Title: Proteome of cultured human mesenchymal stem cells under normoxia (1 to 536 of 7514)

Primary human mesenchymal stem cells were grown in culture at normal atmospheric oxygen and analysed whole by label-free proteomics after high-pH peptide fractionation. Mesenchymal stem cells are adherent stromal cells that support blood formation in the bone marrow niche and can give rise to bone, cartilage and fat.

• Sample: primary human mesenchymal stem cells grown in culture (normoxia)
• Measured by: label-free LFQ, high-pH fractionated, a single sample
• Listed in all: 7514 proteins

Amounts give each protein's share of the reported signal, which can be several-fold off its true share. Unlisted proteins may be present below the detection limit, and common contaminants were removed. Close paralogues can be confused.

gene_name,share (ppm)
VIM,25000
MYH9,22000
ACTG1,19000
FLNA,12000
ANXA2,12000
AHNAK,11000
PLEC,11000
GAPDH,8800
ALDOA,8500
PKM,8400
TAGLN,7900
ENO1,7700
CALD1,7700
TLN1,7600
TUBB4B,6400
EEF1A1/EEF1A1P5,6100
LMNA,5900
TUBA1B,5900
EEF2,5700
HSPA8,5500
LGALS1,5400
MSN,4900
ACTC1/ACTA1/ACTG2,4800
LDHA,4700
HSPA5,4600
FHL2,4500
P4HB,4400
HSP90AB1,4200
TPM3,4100
PRDX1,4100
HSP90B1,4000
PDIA3,3800
PGK1,3800
COL1A1,3700
FLNB,3700
TPM2,3300
CLTC,3300
PFN1,3200
PPIA,3000
ANXA1,3000
CFL1,3000
TPI1,2900
TAGLN2,2800
HSPB1,2800
ANXA6,2700
MRC2,2700
VCL,2700
VCP,2700
HNRNPA1,2700
FN1,2600
PPIB,2600
CALR,2600
MAP1B,2600
WDR1,2500
NPM1,2500
CAP1,2500
RRBP1,2500
H2BC18/H2BC9,2500
ACTN4,2400
HSP90AA1,2400
DYNC1H1,2400
FLNC,2400
SERPINH1,2300
S100A11,2300
PLOD2,2300
MARCKS,2200
UGDH,2200
PGAM1,2100
TUBB,2100
YWHAZ,2100
MAP4,2100
RPL4,2100
TMSB4X,2100
LMO7,2100
CAVIN1,2100
COL1A2,2100
CLIC4,2000
SND1,2000
MYL6,1900
DSP,1900
EPRS1,1900
HNRNPA2B1,1900
ANXA5,1900
CNN3,1900
FSCN1,1800
MYO1C,1800
ZYX,1800
TPM1,1800
RPS7,1800
NME2,1800
IQGAP1,1700
COL6A3,1700
HDLBP,1700
CLIC1,1700
SPTBN1,1700
CNN2,1700
EHD2,1700
HNRNPU,1600
RPL5,1600
PALLD,1600
RPL3,1600
GARS1,1600
TGM2,1600
FASN,1600
MDH2,1600
GDI2,1500
PLIN3,1500
CCT8,1500
COL6A1,1500
TXNDC5,1500
UBA1,1500
EEF1G,1500
RPL15,1500
HSPD1,1500
RPS3A,1500
RPS4X,1500
PAPSS2,1500
CALU,1500
GANAB,1500
LASP1,1400
FKBP10,1400
NCL,1400
PHGDH,1400
RPL7,1400
CORO1C,1400
ACLY,1400
RNH1,1400
HNRNPK,1400
RPSA,1400
RPL8,1400
TMSB10,1300
LDHB,1300
CCT4,1300
EIF4A1,1300
EIF3A,1300
TKT,1300
EZR,1300
RPL7A,1300
HSPA9,1300
PDIA4,1300
STIP1,1300
SPTAN1,1300
HNRNPM,1300
RPS11,1200
ATP5F1A,1200
CCT2,1200
TPM4,1200
RPS3,1200
PFKP,1200
GPI,1200
BASP1,1200
HNRNPC,1200
RPS8,1200
CCT5,1200
CCT3,1200
DPYSL2,1100
RPS18,1100
SEPTIN7,1100
RAN,1100
ASNS,1100
SEPTIN9,1100
RAI14,1100
RPL19,1100
CSRP1,1100
SYNCRIP,1100
TCP1,1100
RPL13,1100
RPL6,1100
PCBP1,1100
ACTN1,1100
RPS17,1100
RPS23,1000
UCHL1,1000
ATP5F1B,1000
RPS2,1000
RPS19,1000
PARK7,1000
CCT6A,1000
RPLP0/RPLP0P6,1000
AARS1,1000
PDIA6,1000
RPS14,990
SFPQ,990
COPA,980
COL12A1,970
GSTP1,970
MT2A,970
MYO1B,970
ATIC,970
EIF5A/EIF5AL1/EIF5A2,970
HSPA4,960
RPL26,960
CCT7,960
YWHAE,960
H1-3,950
DSTN,940
PDLIM5,940
SERBP1,930
SEPTIN2,910
EEF1D,900
H2AX,900
RPS6,900
MTHFD1,890
TUBB6,890
KPNB1,890
YWHAG,890
XRCC6,890
CAPZB,890
HNRNPL,890
KIF5B,880
GSN,880
EIF4G1,880
DPYSL3,870
NONO,870
RPS5,870
P4HA2,860
COPB1,860
NNMT,860
ARHGDIA,850
PRKDC,850
PGD,850
CTTN,850
HNRNPA3,850
COPG1,840
ACTR3,840
XRCC5,830
RPL10,830
PA2G4,820
H1-5,820
PDCD6IP,820
EIF2S3/EIF2S3B,810
ARPC1B,810
RPS12,810
RPL17,800
PABPC1,800
RPL28,800
G6PD,800
DDX3X,790
YWHAQ,790
PLS3,790
MACF1,790
UACA,790
RPN1,780
LIMA1,770
CAPZA1,760
STAT1,760
ILF3,760
RACK1,760
KHSRP,750
ARCN1,750
CKAP4,750
ATP2A2,750
VASP,750
FHL1,750
FERMT2,750
HMGB1/HMGB1P1,750
SEC31A,750
MATR3,740
YARS1,740
RPL18A,740
EPB41L2,730
PRDX2,730
KTN1,730
H2AC6,730
RPLP2,730
DHX9,720
DDX5,720
P4HA1,720
TPD52L2,720
RPL13A,710
EEA1,710
PAICS,710
PDLIM7,710
RPL18,710
TBCA,710
HNRNPD,710
PEBP1,710
RPS20,700
COTL1,700
TALDO1,700
RPL12,690
SOD1,680
HSPA1A,680
RPL32,680
AP2B1,680
DBN1,680
PPP2R1A,670
RPL9,670
LRRC59,670
PTBP1,660
PSMC4,660
HYOU1,660
UGP2,650
SRSF3,650
RPL10A,650
RARS1,650
MDH1,650
ITGB1,640
IPO5,640
PRKCSH,640
MVP,630
YWHAH,630
IARS1,630
LMNB1,630
MYH10,630
RPS21,630
AKAP12,630
RPL11,620
PRDX5,620
TXN,620
LRP1,620
TPT1,620
ADH5,620
DCTN1,610
CDC37,610
VARS1,610
TPR,610
RBM3,610
RPL23A,600
RPL21,600
PSAT1,600
LAP3,600
NUMA1,600
STMN1,600
CALM1,590
RPS16,590
GCN1,590
WARS1,590
ANPEP,590
PCBP2,580
SH3BGRL3,580
COL3A1,580
YWHAB,580
SEPTIN11,580
PHB1,580
RPL34,580
RPL24,570
ACTR2,570
LAMC1,570
COL5A1,570
GART,570
RHOA,560
USO1,560
RPL23,560
PSMD2,550
RBMX,550
RPL36A,550
PSMA6,550
PDGFRB,550
PSMA5,540
IMPDH2,540
AP2A1,540
RPL31,540
RPS9,540
RPS13,540
TARS1,540
EIF5B,540
VAT1,530
RPS10,530
RPL30,530
RCN3,530
RPL29,520
HINT1,520
MAPRE1,520
PSME2,520
RPS15,520
MYDGF,520
SEC23A,510
COPB2,510
PSMC2,510
PML,510
GSTO1,510
RPL14,500
LARS1,500
FAM114A1,500
CTSD,500
LMNB2,500
RPS15A,500
DDX1,500
NIBAN2,490
TRIM28,490
YBX1,490
SPARC,480
CAPN2,480
H4C1,480
PSMC1,480
PSMA1,480
A2M,480
RPL27A,470
NT5E,470
ARPC2,470
PHB2,470
FKBP3,470
FKBP1A,470
PPP1CA,470
DDX39B,470
RCN1,470
ANXA11,470
ACTR1A,470
CTNNA1,470
HSPH1,460
MYOF,460
CAND1,460
RPS28,460
CTSB,460
CSE1L,460
HADHA,460
HNRNPH1,460
MYL12B/MYL12A,460
HNRNPDL,450
SRSF1,450
NAP1L4,450
EIF3C/EIF3CL,450
PSMD1,450
PAWR,450
TUBB2A,450
GSPT1,440
PSMD11,440
ENAH,440
HSPE1,440
RPL37A,440
RPS25,440
PSMA7,440
EEF1B2,440
SCP2,440
SHMT2,440
MTPN,430
TES,430
PPA1,430
CD59,430
TXNRD1,430
CANX,430
HUWE1,430
USP5,430
ABCE1,430
RPL36,430
ESYT1,430
PDLIM4,420
ITGAV,420
HMGB2,420
KLC1,420
STRAP,420
RANBP2,420
NPEPPS,420
DDB1,420
OLA1,420
G3BP1,420
CBR1,420
LMCD1,420
UBAP2L,410
DBNL,410
MAP1A,410
H2AC18/H2AC20,410
FABP5,410
PPP1R12A,410
EIF3I,410
CNBP,400
PICALM,400
H1-4,400
UTRN,400
CAPNS1,400
PSMC6,400
TUFM,400
NARS1,400
KRT18,400
HSPA6,400
TUBB3,400
FBN1,400
PSME1,400
UPF1,400
MAT2A,400
EIF3B,390
LPP,390
PRDX3,390
DCTN2,390
UGGT1,390
PGM3,390
TJP1,390
PSMC3,390
DARS1,390
SEC13,380
PTGES3,380
IGF2R,380
CD44,380
EIF4A3,380
PLIN2,380
CAPRIN1,380
SRP72,380
PHPT1,380
IMMT,380
LAMB1,380
KARS1,370
PRRC2C,370
MANF,370
PAK2,370
PCNA,370
SNX3,370
PSMC5,370
PRDX6,370
QARS1,370
ACAT1,370
ATP5PO,370
HP1BP3,370
GNB1,370
APEX1,370
MARS1,360
SF3B1,360
MYLK,360
CAST,360
CEP170,360
FBLIM1,360
RPL35A,360
ARHGAP1,360
ST13/ST13P5,360
ESD,350
SGTA,350
PGM1,350
CDC42,350
EIF4H,350
HSD17B4,350
RTCB,350
HSPG2,350
PSMD3,350
HK1,350
RPS26/RPS26P11,350
P3H1,350
RANBP1,350
ALDH1B1,340
H3C15/H3-4,340
CSDE1,340
RDX,340
RUVBL2,340
RPS29,340
UBE2L3,340
TGFB1I1,340
CLTA,340

The top of the list is dominated by cytoskeletal and adhesion proteins (vimentin, myosin-9, filamin-A, plectin, talin, vinculin) and by smooth-muscle-type actin regulators such as transgelin, caldesmon and tropomyosin beta, typical of contractile stromal cells. Extracellular matrix proteins, including collagen I alpha-1 and fibronectin, and ER folding chaperones (BiP, protein disulfide-isomerase, endoplasmin) reflect active matrix secretion.